Rattus norvegicus Dhfr – Dihydrofolate reductase [Q920D2]

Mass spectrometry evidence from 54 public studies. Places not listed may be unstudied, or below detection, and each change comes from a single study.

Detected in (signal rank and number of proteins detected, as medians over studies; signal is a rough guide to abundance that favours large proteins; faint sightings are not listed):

kidney tubules — #750 of 5900 (1 study)
INS-1 832/13 cells — #560 of 3200 (1 study)
liver — #660 of 3000 (14 studies, middle half 510 to 690)
INS-1 cells — #870 of 5000 (1 study)
kidney — #840 of 4000 (6 studies, 350 to 1200)
NR8383 cells — #1000 of 6000 (1 study)
heart primordium — #1100 of 7200 (1 study)
INS-1E cells — #1100 of 6300 (2 studies)
thymus — #970 of 3800 (1 study)
PC12 cells — #940 of 3600 (3 studies, 540 to 1800)
primary hepatocytes — #750 of 2200 (1 study)
oligodendrocyte precursor cells — #980 of 3400 (1 study)
C6 cells — #640 of 1300 (1 study)
astrocytes — #1100 of 3700 (1 study)
spermatocytes — #1200 of 4300 (1 study)
ovary — #910 of 2400 (1 study)
cultured neuronal cells — #1600 of 6300 (1 study)
glomerulus — #1700 of 6200 (1 study)
urine — #950 of 1900 (1 study)
primitive heart tube — #1900 of 7100 (1 study)
spleen — #1200 of 2600 (1 study)
R28 cells — #1500 of 4200 (1 study)
spermatids — #1600 of 4200 (1 study)
RCS cells — #1500 of 3400 (1 study)
lung — #2300 of 7600 (2 studies, 2100 to 2400)
Sertoli cells — #1800 of 4400 (1 study)
testis — #1600 of 3000 (4 studies, 1400 to 2200)
spinal cord — #2300 of 5500 (2 studies, 1700 to 2900)
cardiomyocytes — #2200 of 4700 (2 studies)
neurointermediate lobe of pituitary — #2900 of 7400 (2 studies, 2500 to 3200)
submandibular gland — #3000 of 4700 (1 study)
bone marrow mesenchymal stromal cells — #3900 of 7300 (1 study)
hippocampus — #4700 of 8900 (2 studies, 2900 to 6500)

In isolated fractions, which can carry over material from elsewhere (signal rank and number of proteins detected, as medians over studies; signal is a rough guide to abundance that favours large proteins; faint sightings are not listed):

INS-1E cells, cytoplasm — #560 of 6800 (1 study)
juxtamedullary renal cortex, depleted of abundant proteins — #380 of 1500 (1 study)
outer renal cortex, depleted of abundant proteins — #390 of 1500 (1 study)
liver, microsomes — #980 of 5400 (1 study)

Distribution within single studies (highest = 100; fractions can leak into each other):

liver 100, kidney 65, spleen 25, testis 19, down to lung 8
kidney 100, testis 35, lung 28
fractions of INS-1E cells: cytoplasm 100, whole 33, membranes 3, nucleus 1

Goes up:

hearts of young Sprague-Dawley rats, males and females pooled | doxorubicin vs saline | 1.7-fold (n=6)
membrane-enriched fraction of rat L6 myoblast cell line differentiated into myotubes | 1 day of differentiation vs undifferentiated myoblasts | 1.3-fold (n=3)
membrane-enriched fraction of rat L6 myoblast cell line differentiated into myotubes | 7-day myotubes vs undifferentiated myoblasts | 1.4-fold (n=3)
liver of rats | ZSF1 obese HFpEF vs WKY control | 1.6-fold (n=5)
neonatal rat ventricular myocytes in culture | Tbx18 transduction vs GFP transduction | 1.6-fold (n=5)

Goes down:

primary oligodendrocyte precursor cells from neonatal rat cortex, differentiated in culture | 6 days of differentiation vs undifferentiated | 1.9-fold (n=2)

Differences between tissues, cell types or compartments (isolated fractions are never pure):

Rattus norvegicus | brain vs liver | quantified only in liver (n=3)
femoral bone tissue of rats | defect callus with scaffold vs contralateral bone, non-diabetic rats, 21 days | 1.7-fold lower (n=4)
femoral bone tissue of rats | defect callus with scaffold vs contralateral bone, diabetic rats, 21 days | 1.7-fold lower (n=4)
Rattus norvegicus INS-1E cells | cytoplasm vs total lysate | 2.2-fold higher (n=3)
Rattus norvegicus INS-1E cells | membrane fraction vs total lysate | 14-fold lower (n=3)
Rattus norvegicus INS-1E cells | nucleus vs total lysate | 24-fold lower (n=3)
Rattus norvegicus | kidney vs lung | 9.1-fold higher (n=8, technical repeats)
Rattus norvegicus | tubules vs glomeruli, after ex vivo perifusion | 4.5-fold higher (n=3)
Rattus norvegicus | liver vs brain | 14-fold higher (n=8, technical repeats)
Rattus norvegicus | lung vs kidney | 3.9-fold lower (n=4)
Rattus norvegicus | testis vs liver, both fresh frozen | 5.4-fold lower (n=4)
Rattus norvegicus | testis vs kidney | 2.8-fold lower (n=4)
Rattus norvegicus | testis vs liver | 3-fold lower (n=3)

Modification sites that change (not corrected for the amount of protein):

S108 phosphorylation (Q920D2): rat cardiac cells in an in vitro model of myocardial hypertrophy and fibrosis | myocardial hypertrophy and fibrosis model vs control | 1.5-fold higher (n=3)